GAD5 Glutamate decarboxylase 5 in Arabidopsis thaliana

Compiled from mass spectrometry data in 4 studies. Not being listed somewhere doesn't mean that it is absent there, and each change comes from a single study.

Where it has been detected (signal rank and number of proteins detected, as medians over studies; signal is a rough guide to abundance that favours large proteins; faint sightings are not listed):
  mature pollen: no. 950 of 3700 (1 study)
  seed: no. 2900 of 7800 (1 study)

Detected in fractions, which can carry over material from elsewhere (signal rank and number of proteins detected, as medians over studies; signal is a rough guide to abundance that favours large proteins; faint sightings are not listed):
  inflorescence, nuclei-enriched extract: no. 410 of 3200 (1 study)
  pollen, mitochondria: no. 220 of 880 (1 study)